Title: N-acetylmuramoyl-L-alanine amidase (PGLYRP2) in Sus scrofa

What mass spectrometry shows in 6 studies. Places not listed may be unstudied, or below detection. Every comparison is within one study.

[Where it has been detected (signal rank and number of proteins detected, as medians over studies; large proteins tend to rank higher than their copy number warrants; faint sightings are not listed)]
- blood plasma | #110 of 1000 (1 study)
- blood serum | #180 of 320 (1 study)
- cerebrospinal fluid | #430 of 740 (1 study)
- right atrium | #2900 of 5200 (1 study)
- right ventricle | #3200 of 5000 (1 study)
- left ventricle | #3200 of 5000 (1 study)
- left atrium | #3400 of 5200 (1 study)
- lung | #4000 of 6100 (1 study)

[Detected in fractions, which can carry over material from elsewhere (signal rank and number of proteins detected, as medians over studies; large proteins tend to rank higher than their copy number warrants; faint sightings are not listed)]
- blood plasma, depleted of abundant proteins | #150 of 1100 (1 study)

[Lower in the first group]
- blood plasma of female Yorkshire pigs depleted of abundant proteins, 36 h into the experiment; abdominal sepsis with early APRV vs sham laparotomy: 1.8-fold (n=4)